**Patatin-like protein 1 (PLP1) in Arabidopsis thaliana**

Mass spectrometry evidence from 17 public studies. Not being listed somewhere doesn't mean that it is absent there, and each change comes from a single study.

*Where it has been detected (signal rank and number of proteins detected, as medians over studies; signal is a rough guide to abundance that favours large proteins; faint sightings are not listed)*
• root  #440 of 4800 (7 studies, 160 to 590)
• shoot  #1700 of 6100 (2 studies, 930 to 2600)
• whole plant  #2200 of 4800 (2 studies, 2100 to 2400)
• seedling  #2600 of 5800 (5 studies, 2100 to 4100)

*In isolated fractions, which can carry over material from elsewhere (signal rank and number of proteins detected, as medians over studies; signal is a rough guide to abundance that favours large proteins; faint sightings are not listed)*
• root, plasma membrane  #390 of 4800 (1 study)
• seed, polysomes  #1200 of 6400 (1 study)
• seed, monosomes  #1200 of 6300 (1 study)

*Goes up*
• Cvi-0 vs Col-0, imbibed seeds, polysomal fraction, in seeds of Arabidopsis thaliana accession Cvi-0 vs seeds of Arabidopsis thaliana accession Col-0: 8.2× (n=3)
• nitrogen starvation vs control with nitrogen, in atg7 knockout, in Arabidopsis thaliana plants: 2.2× (n=4)

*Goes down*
• carbon starvation vs control with carbon, in Arabidopsis thaliana Col-0 plants: quantified only in control (n=4)

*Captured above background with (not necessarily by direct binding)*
• TurboID-YFP-REM1.2 vs Col-0 without TurboID, both in 0.5 M sorbitol for 15 min, in streptavidin pull-downs of biotinylated proteins from five-day-old Arabidopsis thaliana seedlings: quantified only in REM1.2 sorbitol (n=3)

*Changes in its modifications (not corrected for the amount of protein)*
• K404 ubiquitination (K-ε-GG) (O23179): dexamethasone (10 µM, 6 h, VND7 induction) vs mock, in VND7-VP16-GR line, in 10-day-old Arabidopsis thaliana seedlings: 1.9× higher (n=4)